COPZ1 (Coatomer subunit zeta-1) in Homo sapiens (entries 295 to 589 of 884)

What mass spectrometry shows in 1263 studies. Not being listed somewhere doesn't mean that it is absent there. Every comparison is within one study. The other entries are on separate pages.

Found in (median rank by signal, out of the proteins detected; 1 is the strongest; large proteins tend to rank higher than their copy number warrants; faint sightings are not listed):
* Tig120 fibroblasts	rank 1000 of 3500 (1 study)
* astrocytes	rank 1100 of 4000 (3 studies, 730 to 1900)
* iPSC-derived endothelial cells	rank 1500 of 6700 (1 study)
* prostate	rank 1200 of 4700 (2 studies, 1000 to 1400)
* cerebral organoids	rank 1400 of 5700 (8 studies, middle half 820 to 1800)
* pheochromocytoma cells	rank 1100 of 3600 (1 study)
* AMO-1 cells	rank 1300 of 5300 (1 study)
* skin-derived mast cells	rank 1200 of 4100 (1 study)
* KYSE-270 cells	rank 1600 of 8300 (1 study)
* skin fibroblasts	rank 1100 of 3800 (7 studies, 830 to 5300)
* pancreatic tumor	rank 1300 of 5100 (4 studies, 860 to 1500)
* pancreatic duct-like organoids	rank 1300 of 5200 (2 studies)
* colon mucosa	rank 1100 of 3700 (4 studies, 840 to 1100)
* bone marrow stromal stem cells	rank 1100 of 3700 (1 study)
* organotypic epidermis	rank 1500 of 6700 (1 study)
* U2OS cells	rank 1300 of 5200 (18 studies, middle half 970 to 1700)
* bone marrow mesenchymal stromal cells	rank 1300 of 4800 (2 studies, 1200 to 1400)
* HBEC3-KT cells	rank 1200 of 4600 (1 study)
* CaOV3 cells	rank 1300 of 5000 (1 study)
* pancreatic stellate cells	rank 1200 of 4200 (1 study)
* U-87 MG cells	rank 1300 of 5200 (4 studies, 630 to 3000)
* DLD-1 cells	rank 1200 of 4200 (8 studies, middle half 990 to 1400)
* LS174T cells	rank 1300 of 4700 (2 studies, 1200 to 1300)
* ECRF24 cells	rank 1100 of 3300 (1 study)
* OCI cells	rank 1000 of 2900 (1 study)
* CD8+ T cells	rank 910 of 2400 (4 studies, 790 to 1200)
* Patu-T cells	rank 990 of 2800 (1 study)
* frontal lobe	rank 1000 of 3000 (1 study)
* liver sinusoidal endothelial cells	rank 1600 of 6800 (1 study)
* A673 cells	rank 1400 of 5900 (2 studies, 1100 to 1800)
* iPSC-derived macrophages	rank 1300 of 4500 (4 studies, 390 to 2700)
* HCT116 cells	rank 1300 of 5100 (34 studies, middle half 1100 to 1800)
* BT-549 cells	rank 1300 of 4800 (3 studies, 1100 to 3800)
* CCRF-CEM cells	rank 1200 of 3600 (1 study)
* 143B cells	rank 1300 of 4500 (1 study)
* MRC-5 cells	rank 1100 of 3500 (1 study)
* low-density neutrophils	rank 1100 of 3200 (1 study)
* sperm	rank 1300 of 4500 (6 studies, 730 to 1900)
* myotubes	rank 970 of 2500 (3 studies, 780 to 1100)
* EGI-1 cells	rank 1500 of 5800 (1 study)
* THP-1 cells (Homo sapiens with Semliki Forest virus)	rank 1400 of 4900 (1 study)
* Caco-2 cells	rank 1300 of 4900 (6 studies, 610 to 1800)
* LOUCY cells	rank 1200 of 3600 (1 study)
* pancreatic islets	rank 1500 of 5800 (2 studies, 1200 to 1700)
* HSB-2 cells	rank 1100 of 3300 (1 study)
* HEK293T cells (Homo sapiens with Human immunodeficiency virus 1)	rank 580 of 880 (1 study)
* medulloblastoma tumor	rank 1800 of 8300 (1 study)
* bronchial epithelial cells (Homo sapiens with Severe acute respiratory syndrome-related coronavirus)	rank 1400 of 5400 (1 study)
* HPB-ALL cells	rank 1100 of 3200 (1 study)
* amniotic fluid cells	rank 1000 of 2700 (1 study)
* C1R cells	rank 920 of 2200 (1 study)
* ALL-SIL cells	rank 1100 of 3300 (1 study)
* ACHN cells	rank 1100 of 3400 (1 study)
* dermal lymphatic endothelial cells	rank 1300 of 4600 (1 study)
* AsPC-1 cells	rank 1200 of 4000 (3 studies, 850 to 1400)
* MIA PaCa-2 cells	rank 1400 of 5200 (12 studies, middle half 990 to 1900)
* RPTEC/TERT1 cells	rank 1100 of 3300 (2 studies)
* MCF7-TR cells	rank 1100 of 3100 (1 study)
* blood platelets	rank 1000 of 2600 (4 studies, 760 to 2000)
* MOLT-16 cells	rank 1100 of 3400 (1 study)
* THP-1 cells (Homo sapiens with Mycobacterium marinum)	rank 1100 of 3100 (1 study)
* CD34+ bone marrow cells	rank 1300 of 4100 (1 study)
* triple-negative breast cancer cells	rank 950 of 2300 (1 study)
* MNT-1 cells	rank 1500 of 5800 (2 studies, 990 to 2000)
* thymus	rank 1100 of 3100 (1 study)
* MKN45 cells	rank 990 of 2400 (1 study)
* medulloblastoma	rank 1800 of 7700 (2 studies, 1700 to 1800)
* retinal pigment epithelium	rank 1700 of 7100 (1 study)
* U1 cells (Homo sapiens with Human immunodeficiency virus 1)	rank 1600 of 6400 (1 study)
* induced neurons	rank 1500 of 5900 (5 studies, 1000 to 3800)
* MDA-MB-436 cells	rank 820 of 1600 (1 study)
* HFF-1 cells (Homo sapiens with Monkeypox virus)	rank 1100 of 3000 (1 study)
* HSC-6 cells	rank 1200 of 3200 (1 study)
* DKFZ-BT66 cells	rank 1500 of 5700 (1 study)
* MUTZ-3 cells	rank 1300 of 4200 (1 study)
* patient-derived tumoroids	rank 1700 of 6600 (1 study)
* synovial fibroblasts	rank 1600 of 6000 (1 study)
* CHLA-266 cells	rank 1100 of 2700 (1 study)
* luminal progenitor cells	rank 1600 of 5800 (1 study)
* AML cells	rank 1600 of 5800 (4 studies, 1300 to 3300)
* SNU-387 cells	rank 1600 of 6300 (2 studies, 540 to 2700)
* Capan-2 cells	rank 1000 of 2400 (3 studies, 780 to 1600)
* cardiac microtissue	rank 1200 of 3300 (1 study)
* PEER cells	rank 1200 of 3400 (1 study)
* carotid atherosclerotic plaque	rank 1400 of 4400 (1 study)
* MDA-MB-231 cells	rank 1300 of 4200 (35 studies, middle half 890 to 1600)
* esophagus	rank 1400 of 4600 (4 studies, 1200 to 1400)
* pancreas	rank 1400 of 4500 (5 studies, 840 to 2300)
* thyroid	rank 970 of 2200 (1 study)
* SW48 cells	rank 1200 of 3400 (1 study)
* ileum	rank 1200 of 3500 (1 study)
* rectal cancer	rank 1300 of 4000 (1 study)
* SQ20B cells	rank 1200 of 3200 (1 study)
* KMS-34 cells	rank 1400 of 4700 (1 study)
* colon organoids	rank 1200 of 3300 (3 studies, 690 to 1400)
* naive T cells	rank 1500 of 5400 (1 study)
* 786-O cells	rank 920 of 1900 (2 studies, 840 to 990)
* A-498 cells	rank 1500 of 5300 (2 studies, 1000 to 2100)
* BT-20 cells	rank 1600 of 6000 (2 studies, 410 to 2900)
* granulosa cells	rank 1300 of 4000 (4 studies, 1000 to 2900)
* esophageal epithelium	rank 1100 of 2500 (1 study)
* CFPAC-1 cells	rank 990 of 2200 (2 studies, 800 to 1200)
* OECM-1 cells	rank 1700 of 6700 (1 study)
* H1688 cells	rank 980 of 2200 (1 study)
* RPE1 cells	rank 1200 of 3000 (5 studies, 500 to 2200)
* colon	rank 1400 of 4300 (4 studies, 1200 to 1800)
* SCC61 cells	rank 1200 of 3300 (1 study)
* amnion	rank 980 of 2100 (1 study)
* aortic valve	rank 1300 of 3800 (1 study)
* epidermis	rank 920 of 1900 (1 study)
* Hs 766T cells	rank 1000 of 2400 (2 studies, 800 to 1300)
* P12-ICHIKAWA cells	rank 1200 of 3300 (1 study)
* RKO cells	rank 1600 of 5600 (8 studies, middle half 1200 to 2400)
* skin tumor	rank 1700 of 6500 (1 study)
* HFE cells	rank 880 of 1700 (1 study)
* HEK293T cells (Homo sapiens with Severe acute respiratory syndrome coronavirus 2)	rank 1600 of 5200 (1 study)
* iPSC-derived astrocytes	rank 1800 of 6900 (3 studies, 980 to 2400)
* Huh7 cells (Homo sapiens with SARS coronavirus)	rank 1700 of 6500 (1 study)
* hESC-derived organoids	rank 1800 of 7200 (1 study)
* bronchial epithelial cells (Homo sapiens with Severe acute respiratory syndrome coronavirus 2)	rank 1600 of 5400 (1 study)
* differentiated neural progenitor cells	rank 1700 of 5900 (1 study)
* lung	rank 1300 of 3400 (9 studies, middle half 1100 to 1900)
* platelets	rank 1000 of 2100 (5 studies, 580 to 1200)
* PEO1 cells	rank 1700 of 6300 (1 study)
* colorectal adenoma	rank 1600 of 5200 (2 studies, 1300 to 1800)
* gastric cancer cell lines	rank 1900 of 7500 (1 study)
* Calu-3 cells (Homo sapiens with Severe acute respiratory syndrome coronavirus 2)	rank 1900 of 7400 (4 studies, 940 to 3400)
* myospheres	rank 1100 of 2500 (1 study)
* SW480 and SW620 cells	rank 1300 of 3700 (1 study)
* anus	rank 1100 of 2600 (1 study)
* NB4 cells	rank 1500 of 4900 (2 studies, 1100 to 2000)
* activated CD4+ T cells	rank 1300 of 3400 (1 study)
* monocytes (Homo sapiens with Zika virus)	rank 1200 of 2800 (1 study)
* Ramos cells	rank 1500 of 4500 (5 studies, 720 to 1700)
* SK-N-SH cells (Homo sapiens with West Nile virus)	rank 1200 of 3200 (1 study)
* JSQ-3 cells	rank 1300 of 3300 (1 study)
* BT40 cells	rank 1500 of 4600 (1 study)
* NCI-H1975 cells	rank 1600 of 5500 (2 studies, 1400 to 1900)
* LN-229 cells	rank 1200 of 2900 (1 study)
* ABC-1 cells	rank 1300 of 3300 (1 study)
* ARPE-19 cells	rank 1800 of 6600 (2 studies, 1100 to 2400)
* Huh7 cells (Homo sapiens with MERS coronavirus)	rank 1800 of 6900 (1 study)
* NLF cells	rank 1300 of 3600 (1 study)
* VL-17A cells	rank 1700 of 6100 (1 study)
* glioma stem cells	rank 1900 of 7000 (3 studies, 1500 to 3000)
* bone marrow	rank 1400 of 3800 (2 studies, 1300 to 1500)
* brainstem organoids	rank 1200 of 3000 (1 study)
* adipocytes	rank 1400 of 3700 (2 studies, 1000 to 1700)
* kidney organoids	rank 1400 of 3800 (2 studies, 1100 to 1600)
* neutrophils	rank 1300 of 3200 (3 studies)
* SUIT-2 cells	rank 1100 of 2300 (2 studies, 860 to 1300)
* SK-N-BE(2) cells (Homo sapiens with Human alphaherpesvirus 3)	rank 1700 of 5600 (1 study)
* NUGC-4 cells	rank 1100 of 2300 (1 study)
* monocytes	rank 1200 of 2900 (4 studies, 800 to 1400)
* stem cell-derived islets	rank 1500 of 4700 (1 study)
* A431/CCKBR cells	rank 1300 of 3500 (1 study)
* HPDE cells	rank 1100 of 2500 (1 study)
* urothelial tumor cells	rank 1400 of 3700 (1 study)
* breast tumor	rank 1400 of 3700 (6 studies, 940 to 2300)
* SK-N-SH cells (Homo sapiens with Japanese encephalitis virus)	rank 1300 of 3200 (1 study)
* iPSC-derived microglia	rank 1600 of 4800 (4 studies, 670 to 2700)
* neural stem cell spheroids	rank 1200 of 2600 (1 study)
* hepatocytes	rank 1500 of 4100 (7 studies, 1100 to 2200)
* peripheral blood leukocytes	rank 1500 of 4100 (1 study)
* SK-N-SH cells	rank 1300 of 3300 (1 study)
* tumor interstitial fluid	rank 1100 of 2200 (1 study)
* urinary bladder	rank 1600 of 4600 (1 study)
* PNT1A cells	rank 1700 of 5300 (1 study)
* induced regulatory T cells	rank 1400 of 3500 (1 study)
* hepatic stellate cells	rank 1900 of 6400 (1 study)
* cardiac fibroblasts	rank 1300 of 3200 (2 studies, 1100 to 1500)
* cardiac organoids	rank 1700 of 5200 (2 studies, 1400 to 2000)
* hTERT-BJ-5ta fibroblasts	rank 1100 of 2300 (1 study)
* HPAF-II cells	rank 1400 of 3800 (2 studies, 1200 to 1700)
* A549-hACE2 cells	rank 1900 of 6700 (1 study)
* HPNE cells	rank 1600 of 4900 (1 study)
* monocyte-derived dendritic cells	rank 1100 of 2100 (1 study)
* 1411H cells	rank 1100 of 2100 (1 study)
* GP2d cells	rank 1900 of 6200 (1 study)
* 2102Ep cells	rank 1300 of 3200 (1 study)
* liver	rank 1600 of 4700 (19 studies, middle half 1300 to 1800)
* umbilical cord blood	rank 1100 of 2200 (1 study)
* NB1 cells	rank 2200 of 8300 (2 studies, 880 to 3400)
* cortical organoids	rank 1700 of 4900 (4 studies, 1000 to 2300)
* blood neutrophils	rank 1500 of 3900 (8 studies, middle half 1300 to 1700)
* MDA-MB-468 cells	rank 1700 of 5400 (4 studies, 1000 to 2800)
* naive pluripotent stem cells	rank 1600 of 4300 (1 study)
* U937 cells	rank 1700 of 5400 (6 studies, 590 to 2900)
* OCI-AML5 cells	rank 1800 of 5900 (1 study)
* LS180 cells	rank 2500 of 11000 (1 study)
* OKF6/TERT1 cells	rank 1500 of 4100 (1 study)
* bronchial epithelial cells	rank 1500 of 3700 (3 studies, 800 to 2300)
* cortical neurons	rank 1100 of 2200 (1 study)
* CD4+CCR6+ T cells	rank 1700 of 5000 (1 study)
* A549-hACE2 cells (Homo sapiens with Severe acute respiratory syndrome coronavirus 2)	rank 2000 of 6700 (1 study)
* NCI-H838 cells	rank 1400 of 3100 (1 study)
* JeKo-1 cells	rank 1800 of 5500 (1 study)
* brain	rank 1700 of 4700 (3 studies, 1100 to 2600)
* prostate cancer cells	rank 2200 of 8400 (2 studies, 1800 to 2600)
* endothelial cells	rank 1600 of 4300 (1 study)
* coronary artery smooth muscle cells	rank 1500 of 3600 (2 studies, 1300 to 1600)
* PANC-1 and stellate cell co-culture	rank 1100 of 2200 (1 study)
* WaGa cells (Homo sapiens with Merkel cell polyomavirus)	rank 1600 of 4200 (1 study)
* SCaBER cells	rank 1800 of 5400 (1 study)
* Calu-3 cells	rank 2100 of 7400 (2 studies, 880 to 3400)
* placental villi (Homo sapiens with Zika virus)	rank 1400 of 3200 (1 study)
* Expi293F cells	rank 1400 of 3400 (1 study)
* placental villi	rank 1400 of 3200 (1 study)
* intestine	rank 1100 of 2200 (1 study)
* UPMM2 cells	rank 1300 of 3000 (1 study)
* Mono-Mac-6 cells	rank 1900 of 6000 (1 study)
* CD34+ hematopoietic stem/progenitor cells	rank 2100 of 7000 (1 study)
* OMM2.5 cells	rank 1400 of 3400 (1 study)
* VCaP cells	rank 2000 of 6300 (2 studies, 860 to 3100)
* PeTa cells	rank 1500 of 3700 (1 study)
* lung tumor	rank 1700 of 4700 (5 studies, 670 to 2300)
* kidney tubular epithelial cells	rank 2400 of 9200 (1 study)
* cartilage chondrocytes	rank 1400 of 3100 (1 study)
* Caco-2 cells (Homo sapiens with Severe acute respiratory syndrome coronavirus 2)	rank 1800 of 5100 (4 studies, 1200 to 2000)
* left ventricle myocardium	rank 1300 of 2700 (1 study)
* urothelial tumoroids	rank 1500 of 3800 (1 study)
* SW1710 cells	rank 1300 of 2500 (1 study)
* differentiated SH-SY5Y cells	rank 920 of 1300 (1 study)
* parietal cortex	rank 1500 of 3700 (1 study)
* QH cells	rank 1500 of 3500 (1 study)
* adrenal medulla	rank 1200 of 2400 (1 study)
* tumor pericytes	rank 1900 of 5600 (1 study)
* HEL cells	rank 1900 of 5500 (1 study)
* HPAC cells	rank 1200 of 2400 (3 studies, 950 to 1700)
* A549 cells (Homo sapiens with Severe acute respiratory syndrome coronavirus 2)	rank 1600 of 4100 (4 studies, 1100 to 3000)
* foreskin fibroblasts	rank 1400 of 3000 (3 studies, 1100 to 3200)
* OE33 cells	rank 1700 of 4600 (2 studies, 1500 to 1900)
* UPMM3 cells	rank 1400 of 3200 (1 study)
* nasal epithelium ALI culture (Homo sapiens with Severe acute respiratory syndrome coronavirus 2)	rank 1700 of 4300 (1 study)
* B cells	rank 1100 of 2000 (1 study)
* stem cell-derived cardiomyocyte aggregates	rank 1600 of 4000 (1 study)
* 293T cells	rank 1900 of 5400 (2 studies, 1500 to 2300)
* meibomian gland carcinoma cells	rank 1600 of 3800 (1 study)
* H460 cells	rank 1800 of 4800 (2 studies, 1400 to 2200)
* bone marrow reticulocytes	rank 1100 of 1700 (1 study)
* midbrain organoids	rank 1300 of 2500 (1 study)
* A549-ACE2 cells	rank 2000 of 5700 (3 studies, 1300 to 2200)
* low-grade serous ovarian carcinoma cell lines	rank 1900 of 5500 (1 study)
* SeAx cells	rank 1500 of 3500 (1 study)
* CD8+ T cell clones	rank 1400 of 2800 (1 study)
* HD-MB03 cells	rank 1700 of 4300 (2 studies, 1700 to 1800)
* OCI-AML2 cells	rank 1900 of 5200 (2 studies, 1600 to 2200)
* naive B cells	rank 1500 of 3300 (2 studies, 1200 to 1800)
* HK-2 cells (Homo sapiens with Severe acute respiratory syndrome coronavirus 2)	rank 1700 of 4300 (1 study)
* IMR-32 cells	rank 1500 of 3200 (1 study)
* LGG275 astrocytoma cells	rank 1900 of 5300 (1 study)
* NALM-6 cells	rank 2400 of 8100 (1 study)
* neuroepithelial stem cells	rank 1500 of 3200 (1 study)
* H1792 cells	rank 1400 of 2900 (1 study)
* MM6 cells	rank 2000 of 5900 (1 study)
* epidermis of skin equivalent	rank 1600 of 3700 (1 study)
* iPSC-derived podocytes	rank 1600 of 3400 (1 study)
* paraganglioma	rank 1600 of 3500 (1 study)
* ascending colon	rank 1300 of 2300 (1 study)
* iPSC-derived cardiac cells	rank 2200 of 6800 (1 study)
* cancer cell lines	rank 2200 of 6900 (2 studies, 1800 to 2700)
* exocrine pancreas parenchyma	rank 1300 of 2500 (1 study)
* distal colon	rank 1100 of 1600 (1 study)
* kidney	rank 1500 of 3200 (5 studies, 680 to 2000)
* liver spheroids	rank 2100 of 5900 (1 study)
* pericytes	rank 2200 of 6500 (1 study)
* nasal epithelium ALI culture	rank 1800 of 4300 (1 study)
* left ventricle	rank 1900 of 5000 (5 studies, 1900 to 2800)
* temporal lobe	rank 1700 of 3800 (1 study)
* glioblastoma primary cells	rank 1500 of 3200 (1 study)
* colon cancer cells	rank 2100 of 6100 (1 study)
* glioblastoma stem cells	rank 1600 of 3400 (1 study)
* pleura	rank 2000 of 5500 (1 study)
* vertebra	rank 2100 of 5700 (1 study)
* OVCAR-8 cells	rank 2200 of 6300 (2 studies, 1100 to 3300)
* melanoma	rank 2400 of 7300 (3 studies, 1000 to 4300)
* acute myeloid leukemia cells	rank 1800 of 4300 (1 study)
* astrocytes (Homo sapiens with Severe acute respiratory syndrome coronavirus 2)	rank 2100 of 5600 (1 study)
* 293T cells (Homo sapiens with Severe acute respiratory syndrome coronavirus 2)	rank 2400 of 7600 (1 study)
* C-28/I2 cells	rank 1700 of 3800 (1 study)
* breast	rank 1800 of 4200 (4 studies, 310 to 3200)
* skin	rank 1700 of 3700 (7 studies, 760 to 2500)
* HCCLM3 cells	rank 2100 of 5800 (1 study)
* kidney cortex	rank 1900 of 4600 (2 studies, 1700 to 2100)
* SET-2 cells	rank 2200 of 5900 (1 study)
* colorectal cancer organoids	rank 2200 of 6300 (2 studies, 1300 to 3100)
* KG-1a cells	rank 2200 of 6000 (1 study)
* HFE145 cells	rank 1400 of 2400 (1 study)
* MO3.13 cells	rank 1600 of 3200 (1 study)
* fibroblasts (Homo sapiens with Murine respirovirus)	rank 2400 of 7300 (1 study)
* hepatocyte spheroids	rank 1600 of 3200 (3 studies, 1300 to 1700)
* Huh7 cells (Homo sapiens with Severe acute respiratory syndrome coronavirus 2)	rank 2200 of 5900 (2 studies, 1800 to 2500)
* right ventricle myocardium	rank 1500 of 2600 (1 study)
* KG-1 cells	rank 2200 of 6000 (1 study)
* temporal cortex	rank 2000 of 4800 (2 studies, 1900 to 2100)